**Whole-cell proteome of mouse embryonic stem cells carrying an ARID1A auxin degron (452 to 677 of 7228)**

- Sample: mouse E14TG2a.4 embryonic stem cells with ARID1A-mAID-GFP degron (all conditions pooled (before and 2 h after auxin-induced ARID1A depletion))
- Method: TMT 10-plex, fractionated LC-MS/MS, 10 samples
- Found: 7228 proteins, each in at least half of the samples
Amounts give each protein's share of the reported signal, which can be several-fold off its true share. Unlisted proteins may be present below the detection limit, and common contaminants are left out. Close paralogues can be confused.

| gene name | accession | description | abundance (%) |
| --- | --- | --- | --- |
| Anxa6 | P14824 | Annexin A6 | 0.05 |
| Nup214 | Q80U93 | Nuclear pore complex protein Nup214 | 0.05 |
| Eif3i | Q9QZD9 | Eukaryotic translation initiation factor 3 subunit I | 0.049 |
| Bclaf1 | Q8K019 | Bcl-2-associated transcription factor 1 | 0.049 |
| G3bp2 | P97379 | Ras GTPase-activating protein-binding protein 2 | 0.049 |
| Rpl37a | P61514 | Large ribosomal subunit protein eL43 | 0.049 |
| Xpo5 | Q924C1 | Exportin-5 | 0.049 |
| Cebpz | P53569 | CCAAT/enhancer-binding protein zeta | 0.049 |
| Cyfip1 | Q7TMB8 | Cytoplasmic FMR1-interacting protein 1 | 0.049 |
| Prps1 | Q9D7G0 | Ribose-phosphate pyrophosphokinase 1 | 0.049 |
| Nars1 | Q8BP47 | Asparagine--tRNA ligase, cytoplasmic | 0.049 |
| Cluh | Q5SW19 | Clustered mitochondria protein homolog | 0.048 |
| Prpf6 | Q91YR7 | Pre-mRNA-processing factor 6 | 0.048 |
| Uchl5 | Q9WUP7 | Ubiquitin carboxyl-terminal hydrolase isozyme L5 | 0.048 |
| Ndufs1 | Q91VD9 | NADH-ubiquinone oxidoreductase 75 kDa subunit, mitochondrial | 0.048 |
| Bzw1 | Q9CQC6 | eIF5-mimic protein 2 | 0.048 |
| Nop58 | Q6DFW4 | Nucleolar protein 58 | 0.048 |
| Ywhaq | P68254 | 14-3-3 protein theta | 0.048 |
| Blmh | Q8R016 | Bleomycin hydrolase | 0.048 |
| Gldc | Q91W43 | Glycine dehydrogenase (decarboxylating), mitochondrial | 0.048 |
| Mapk1 | P63085 | Mitogen-activated protein kinase 1 | 0.048 |
| Cndp2 | Q9D1A2 | Cytosolic non-specific dipeptidase | 0.048 |
| Rab1a | P62821 | Ras-related protein Rab-1A | 0.048 |
| Hnrnpa1 | P49312 | Heterogeneous nuclear ribonucleoprotein A1 | 0.048 |
| Qars1 | Q8BML9 | Glutamine--tRNA ligase | 0.048 |
| Pum3 | Q8BKS9 | Pumilio homolog 3 | 0.048 |
| Rbm28 | Q8CGC6 | RNA-binding protein 28 | 0.047 |
| Psmb5 | O55234 | Proteasome subunit beta type-5 | 0.047 |
| Anln | Q8K298 | Anillin | 0.047 |
| Got1 | P05201 | Aspartate aminotransferase, cytoplasmic | 0.047 |
| Rad50 | P70388 | DNA repair protein RAD50 | 0.047 |
| Basp1 | Q91XV3 | Brain acid soluble protein 1 | 0.047 |
| Tfrc | Q62351 | Transferrin receptor protein 1 | 0.047 |
| Eif3f | Q9DCH4 | Eukaryotic translation initiation factor 3 subunit F | 0.047 |
| Rps14 | P62264 | Small ribosomal subunit protein uS11 | 0.047 |
| Arf5 | P84084 | ADP-ribosylation factor 5 | 0.047 |
| Fxr1 | Q61584 | RNA-binding protein FXR1 | 0.047 |
| Etfb | Q9DCW4 | Electron transfer flavoprotein subunit beta | 0.047 |
| Snrpb2 | Q9CQI7 | U2 small nuclear ribonucleoprotein B'' | 0.047 |
| H1-1 | P43275 | Histone H1.1 | 0.047 |
| Fen1 | P39749 | Flap endonuclease 1 | 0.047 |
| Wdr3 | Q8BHB4 | WD repeat-containing protein 3 | 0.047 |
| Nsf | P46460 | Vesicle-fusing ATPase | 0.046 |
| Nap1l4 | Q78ZA7 | Nucleosome assembly protein 1-like 4 | 0.046 |
| Rpl18 | P35980 | Large ribosomal subunit protein eL18 | 0.046 |
| Ogt | Q8CGY8 | UDP-N-acetylglucosamine--peptide N-acetylglucosaminyltransferase 110 kDa subunit | 0.046 |
| Eif4b | Q8BGD9 | Eukaryotic translation initiation factor 4B | 0.046 |
| Atp5po | Q9DB20 | ATP synthase peripheral stalk subunit OSCP, mitochondrial | 0.046 |
| Acin1 | Q9JIX8 | Apoptotic chromatin condensation inducer in the nucleus | 0.046 |
| Xrcc6 | P23475 | X-ray repair cross-complementing protein 6 | 0.046 |
| Psme3 | P61290 | Proteasome activator complex subunit 3 | 0.046 |
| Calm3/Calm2/Calm1 | P0DP28 | Calmodulin-3 | 0.046 |
| Ftsj3 | Q9DBE9 | pre-rRNA 2'-O-ribose RNA methyltransferase FTSJ3 | 0.046 |
| Myef2 | Q8C854 | Myelin expression factor 2 | 0.046 |
| Psma6 | Q9QUM9 | Proteasome subunit alpha type-6 | 0.045 |
| Atp5pd | Q9DCX2 | ATP synthase peripheral stalk subunit d, mitochondrial | 0.045 |
| Apex1 | P28352 | DNA repair nuclease/redox regulator APEX1 | 0.045 |
| Suz12 | Q80U70 | Polycomb protein Suz12 | 0.045 |
| Plaa | P27612 | Phospholipase A-2-activating protein | 0.045 |
| Xpnpep1 | Q6P1B1 | Xaa-Pro aminopeptidase 1 | 0.045 |
| Nup50 | Q9JIH2 | Nuclear pore complex protein Nup50 | 0.045 |
| Gpx4 | O70325 | Phospholipid hydroperoxide glutathione peroxidase GPX4 | 0.045 |
| Polr2b | Q8CFI7 | DNA-directed RNA polymerase II subunit RPB2 | 0.045 |
| Hnrnpul2 | Q00PI9 | Heterogeneous nuclear ribonucleoprotein U-like protein 2 | 0.045 |
| Xrcc5 | P27641 | X-ray repair cross-complementing protein 5 | 0.045 |
| Psmd13 | Q9WVJ2 | 26S proteasome non-ATPase regulatory subunit 13 | 0.045 |
| Nap1l1 | P28656 | Nucleosome assembly protein 1-like 1 | 0.045 |
| Psme4 | Q5SSW2 | Proteasome activator complex subunit 4 | 0.045 |
| Rpl23 | P62830 | Large ribosomal subunit protein uL14 | 0.044 |
| Tcerg1 | Q8CGF7 | Transcription elongation regulator 1 | 0.044 |
| Txnrd1 | Q9JMH6 | Thioredoxin reductase 1, cytoplasmic | 0.044 |
| Vps35 | Q9EQH3 | Vacuolar protein sorting-associated protein 35 | 0.044 |
| Abcf1 | Q6P542 | ATP-binding cassette sub-family F member 1 | 0.044 |
| Hdac1 | O09106 | Histone deacetylase 1 | 0.044 |
| Slc25a5 | P51881 | ADP/ATP translocase 2 | 0.044 |
| Dkc1 | Q9ESX5 | H/ACA ribonucleoprotein complex subunit DKC1 | 0.044 |
| Immt | Q8CAQ8 | MICOS complex subunit Mic60 | 0.044 |
| Atxn2l | Q7TQH0 | Ataxin-2-like protein | 0.044 |
| Ahsa1 | Q8BK64 | Activator of 90 kDa heat shock protein ATPase homolog 1 | 0.044 |
| Nop2 | Q922K7 | 28S rRNA (cytosine-C(5))-methyltransferase | 0.044 |
| Psmd7 | P26516 | 26S proteasome non-ATPase regulatory subunit 7 | 0.044 |
| Dld | O08749 | Dihydrolipoyl dehydrogenase, mitochondrial | 0.044 |
| Nup155 | Q99P88 | Nuclear pore complex protein Nup155 | 0.044 |
| Twf2 | Q9Z0P5 | Twinfilin-2 | 0.044 |
| Snrpd2 | P62317 | Small nuclear ribonucleoprotein Sm D2 | 0.043 |
| Rtn4 | Q99P72 | Reticulon-4 | 0.043 |
| Tpp2 | Q64514 | Tripeptidyl-peptidase 2 | 0.043 |
| Eif3h | Q91WK2 | Eukaryotic translation initiation factor 3 subunit H | 0.043 |
| Ca2 | P00920 | Carbonic anhydrase 2 | 0.043 |
| Ipo4 | Q8VI75 | Importin-4 | 0.043 |
| Atp5f1c | Q91VR2 | ATP synthase F(1) complex subunit gamma, mitochondrial | 0.043 |
| Bcap31 | Q61335 | B-cell receptor-associated protein 31 | 0.043 |
| Urb1 | Q571H0 | Nucleolar pre-ribosomal-associated protein 1 | 0.043 |
| Rbm39 | Q8VH51 | RNA-binding protein 39 | 0.043 |
| Top1 | Q04750 | DNA topoisomerase 1 | 0.043 |
| Plin3 | Q9DBG5 | Perilipin-3 | 0.043 |
| Psmd6 | Q99JI4 | 26S proteasome non-ATPase regulatory subunit 6 | 0.043 |
| RTRAF | Q9CQE8 | RNA transcription, translation and transport factor protein | 0.043 |
| Rpl12 | P35979 | Large ribosomal subunit protein uL11 | 0.043 |
| Dnajc8 | Q6NZB0 | DnaJ homolog subfamily C member 8 | 0.043 |
| Upp1 | P52624 | Uridine phosphorylase 1 | 0.043 |
| Vdac2 | Q60930 | Non-selective voltage-gated ion channel VDAC2 | 0.043 |
| Hk2 | O08528 | Hexokinase-2 | 0.043 |
| Alyref | O08583 | THO complex subunit 4 | 0.043 |
| Naa50 | Q6PGB6 | N-alpha-acetyltransferase 50 | 0.042 |
| Ywhah | P68510 | 14-3-3 protein eta | 0.042 |
| Sec31a | Q3UPL0 | Protein transport protein Sec31A | 0.042 |
| Prdx2 | Q61171 | Peroxiredoxin-2 | 0.042 |
| Pgd | Q9DCD0 | 6-phosphogluconate dehydrogenase, decarboxylating | 0.042 |
| Ppp1ca | P62137 | Serine/threonine-protein phosphatase PP1-alpha catalytic subunit | 0.042 |
| Lasp1 | Q61792 | LIM and SH3 domain protein 1 | 0.042 |
| Smchd1 | Q6P5D8 | Structural maintenance of chromosomes flexible hinge domain-containing protein 1 | 0.042 |
| Sdha | Q8K2B3 | Succinate dehydrogenase [ubiquinone] flavoprotein subunit, mitochondrial | 0.042 |
| Luc7l2 | Q7TNC4 | Putative RNA-binding protein Luc7-like 2 | 0.042 |
| Lta4h | P24527 | Leukotriene A-4 hydrolase | 0.042 |
| Rrbp1 | Q99PL5 | Ribosome-binding protein 1 | 0.042 |
| Tjp1 | P39447 | Tight junction protein 1 | 0.042 |
| Sub1 | P11031 | Activated RNA polymerase II transcriptional coactivator p15 | 0.042 |
| Rpn2 | Q9DBG6 | Dolichyl-diphosphooligosaccharide--protein glycosyltransferase subunit 2 | 0.041 |
| Ruvbl2 | Q9WTM5 | RuvB-like 2 | 0.041 |
| Igf2r | Q07113 | Cation-independent mannose-6-phosphate receptor | 0.041 |
| Cars1 | Q9ER72 | Cysteine--tRNA ligase, cytoplasmic | 0.041 |
| Fkbp5 | Q64378 | Peptidyl-prolyl cis-trans isomerase FKBP5 | 0.041 |
| Epb41l2 | O70318 | Band 4.1-like protein 2 | 0.041 |
| Ube2l3 | P68037 | Ubiquitin-conjugating enzyme E2 L3 | 0.041 |
| Psma3 | O70435 | Proteasome subunit alpha type-3 | 0.041 |
| Ybx1 | P62960 | Y-box-binding protein 1 | 0.041 |
| Dnaja2 | Q9QYJ0 | DnaJ homolog subfamily A member 2 | 0.041 |
| Psmd4 | O35226 | 26S proteasome non-ATPase regulatory subunit 4 | 0.041 |
| Rpl24 | Q8BP67 | Large ribosomal subunit protein eL24 | 0.041 |
| Ap2m1 | P84091 | AP-2 complex subunit mu | 0.041 |
| Shmt1 | P50431 | Serine hydroxymethyltransferase, cytosolic | 0.041 |
| Slc3a2 | P10852 | Amino acid transporter heavy chain SLC3A2 | 0.041 |
| Eif3e | P60229 | Eukaryotic translation initiation factor 3 subunit E | 0.041 |
| Mrto4 | Q9D0I8 | mRNA turnover protein 4 homolog | 0.041 |
| Dcps | Q9DAR7 | m7GpppX diphosphatase | 0.041 |
| Pum1 | Q80U78 | Pumilio homolog 1 | 0.041 |
| Csnk2a1 | Q60737 | Casein kinase II subunit alpha | 0.041 |
| Sf3a3 | Q9D554 | Splicing factor 3A subunit 3 | 0.041 |
| Pold1 | P52431 | DNA polymerase delta catalytic subunit | 0.041 |
| Cdk1 | P11440 | Cyclin-dependent kinase 1 | 0.041 |
| Srsf6 | Q3TWW8 | Serine/arginine-rich splicing factor 6 | 0.04 |
| Isyna1 | Q9JHU9 | Inositol-3-phosphate synthase 1 | 0.04 |
| Xrn2 | Q9DBR1 | 5'-3' exoribonuclease 2 | 0.04 |
| Lamc1 | P02468 | Laminin subunit gamma-1 | 0.04 |
| Rps15a | P62245 | Small ribosomal subunit protein uS8 | 0.04 |
| Dstn | Q9R0P5 | Destrin | 0.04 |
| Akr1a1 | Q9JII6 | Aldo-keto reductase family 1 member A1 | 0.04 |
| Mat2a | Q3THS6 | S-adenosylmethionine synthase isoform type-2 | 0.04 |
| Fubp1 | Q91WJ8 | Far upstream element-binding protein 1 | 0.04 |
| Lmnb2 | P21619 | Lamin-B2 | 0.04 |
| Tagln2 | Q9WVA4 | Transgelin-2 | 0.04 |
| Calu | O35887 | Calumenin | 0.04 |
| Lrrc59 | Q922Q8 | Leucine-rich repeat-containing protein 59 | 0.04 |
| Lmna | P48678 | Prelamin-A/C | 0.04 |
| Ndufa4 | Q62425 | Cytochrome c oxidase subunit NDUFA4 | 0.04 |
| Ctnnb1 | Q02248 | Catenin beta-1 | 0.04 |
| Dnmt3l | Q9CWR8 | DNA (cytosine-5)-methyltransferase 3-like | 0.04 |
| Gemin5 | Q8BX17 | Gem-associated protein 5 | 0.04 |
| Wdr5 | P61965 | WD repeat-containing protein 5 | 0.04 |
| Ehd1 | Q9WVK4 | EH domain-containing protein 1 | 0.04 |
| Idh3a | Q9D6R2 | Isocitrate dehydrogenase [NAD] subunit alpha, mitochondrial | 0.04 |
| Prpf19 | Q99KP6 | Pre-mRNA-processing factor 19 | 0.039 |
| Sars1 | P26638 | Serine--tRNA ligase, cytoplasmic | 0.039 |
| Map1b | P14873 | Microtubule-associated protein 1B | 0.039 |
| Ide | Q9JHR7 | Insulin-degrading enzyme | 0.039 |
| Pcbp1 | P60335 | Poly(rC)-binding protein 1 | 0.039 |
| Prmt5 | Q8CIG8 | Protein arginine N-methyltransferase 5 | 0.039 |
| Dnm1l | Q8K1M6 | Dynamin-1-like protein | 0.039 |
| Eif3g | Q9Z1D1 | Eukaryotic translation initiation factor 3 subunit G | 0.039 |
| Wdhd1 | P59328 | WD repeat and HMG-box DNA-binding protein 1 | 0.039 |
| Pdhb | Q9D051 | Pyruvate dehydrogenase E1 component subunit beta, mitochondrial | 0.039 |
| Ube2n | P61089 | Ubiquitin-conjugating enzyme E2 N | 0.039 |
| Slc25a3 | Q8VEM8 | Solute carrier family 25 member 3 | 0.039 |
| Srsf1 | Q6PDM2 | Serine/arginine-rich splicing factor 1 | 0.039 |
| Ube2m | P61082 | NEDD8-conjugating enzyme Ubc12 | 0.039 |
| Serpinh1 | P19324 | Serpin H1 | 0.039 |
| Uggt1 | Q6P5E4 | UDP-glucose:glycoprotein glucosyltransferase 1 | 0.039 |
| Larp1 | Q6ZQ58 | La-related protein 1 | 0.038 |
| Rnf213 | E9Q555 | E3 ubiquitin-protein ligase RNF213 | 0.038 |
| Kif15 | Q6P9L6 | Kinesin-like protein KIF15 | 0.038 |
| Wdr75 | Q3U821 | WD repeat-containing protein 75 | 0.038 |
| Fdps | Q920E5 | Farnesyl pyrophosphate synthase | 0.038 |
| Baz1b | Q9Z277 | Tyrosine-protein kinase BAZ1B | 0.038 |
| Cherp | Q8CGZ0 | Calcium homeostasis endoplasmic reticulum protein | 0.038 |
| Ak2 | Q9WTP6 | Adenylate kinase 2, mitochondrial | 0.038 |
| Lrpap1 | P55302 | Alpha-2-macroglobulin receptor-associated protein | 0.038 |
| Khdrbs1 | Q60749 | KH domain-containing, RNA-binding, signal transduction-associated protein 1 | 0.038 |
| Gpd2 | Q64521 | Glycerol-3-phosphate dehydrogenase, mitochondrial | 0.038 |
| Slc25a13 | Q9QXX4 | Electrogenic aspartate/glutamate antiporter SLC25A13, mitochondrial | 0.038 |
| Srm | Q64674 | Spermidine synthase | 0.038 |
| Cnbp | P53996 | CCHC-type zinc finger nucleic acid binding protein | 0.038 |
| Mtf2 | Q02395 | Metal-response element-binding transcription factor 2 | 0.038 |
| Cs | Q9CZU6 | Citrate synthase, mitochondrial | 0.038 |
| Ppib | P24369 | Peptidyl-prolyl cis-trans isomerase B | 0.038 |
| Pnpt1 | Q8K1R3 | Polyribonucleotide nucleotidyltransferase 1, mitochondrial | 0.037 |
| Cdc73 | Q8JZM7 | Parafibromin | 0.037 |
| Ddx27 | Q921N6 | Probable ATP-dependent RNA helicase DDX27 | 0.037 |
| Elavl1 | P70372 | ELAV-like protein 1 | 0.037 |
| Uba6 | Q8C7R4 | Ubiquitin-like modifier-activating enzyme 6 | 0.037 |
| Ipo9 | Q91YE6 | Importin-9 | 0.037 |
| Arcn1 | Q5XJY5 | Coatomer subunit delta | 0.037 |
| Pebp1 | P70296 | Phosphatidylethanolamine-binding protein 1 | 0.037 |
| Ldhb | P16125 | L-lactate dehydrogenase B chain | 0.037 |
| Ubap2 | Q91VX2 | Ubiquitin-associated protein 2 | 0.037 |
| Wdr12 | Q9JJA4 | Ribosome biogenesis protein WDR12 | 0.037 |
| Nsfl1c | Q9CZ44 | NSFL1 cofactor p47 | 0.037 |
| Lonp1 | Q8CGK3 | Lon protease homolog, mitochondrial | 0.037 |
| Cstf3 | Q99LI7 | Cleavage stimulation factor subunit 3 | 0.037 |
| Afdn | Q9QZQ1 | Afadin | 0.037 |
| Prpf40a | Q9R1C7 | Pre-mRNA-processing factor 40 homolog A | 0.037 |
| Ppp1r12a | Q9DBR7 | Protein phosphatase 1 regulatory subunit 12A | 0.036 |
| Gsta4 | P24472 | Glutathione S-transferase A4 | 0.036 |
| Lrrc40 | Q9CRC8 | Leucine-rich repeat-containing protein 40 | 0.036 |
| Hnrnpll | Q921F4 | Heterogeneous nuclear ribonucleoprotein L-like | 0.036 |
| Cttn | Q60598 | Src substrate cortactin | 0.036 |
| Mdh1 | P14152 | Malate dehydrogenase, cytoplasmic | 0.036 |
| Rpl29 | P47915 | Large ribosomal subunit protein eL29 | 0.036 |
| Wdr18 | Q4VBE8 | WD repeat-containing protein 18 | 0.036 |
| Ctbp2 | P56546 | C-terminal-binding protein 2 | 0.036 |
| Hadh | Q61425 | Hydroxyacyl-coenzyme A dehydrogenase, mitochondrial | 0.036 |
| Ints1 | Q6P4S8 | Integrator complex subunit 1 | 0.036 |
| Alpl | P09242 | Alkaline phosphatase, tissue-nonspecific isozyme | 0.036 |
| Hspa14 | Q99M31 | Heat shock 70 kDa protein 14 | 0.036 |
| Ctsd | P18242 | Cathepsin D | 0.036 |
| Tex10 | Q3URQ0 | Testis-expressed protein 10 | 0.035 |